Title: CLIP2, CAP-Gly domain containing linker protein 2, Macaca fascicularis

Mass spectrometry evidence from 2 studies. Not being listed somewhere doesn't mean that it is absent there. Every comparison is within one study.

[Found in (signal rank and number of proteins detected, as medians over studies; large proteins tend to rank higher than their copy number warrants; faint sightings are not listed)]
spinal cord [#1900 of 5200 (1 study)]
cerebral cortex [#2000 of 5300 (1 study)]

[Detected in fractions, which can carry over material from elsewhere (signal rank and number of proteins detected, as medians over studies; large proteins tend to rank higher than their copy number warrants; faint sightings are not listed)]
cerebral cortex, synaptosomes [#700 of 7900 (1 study)]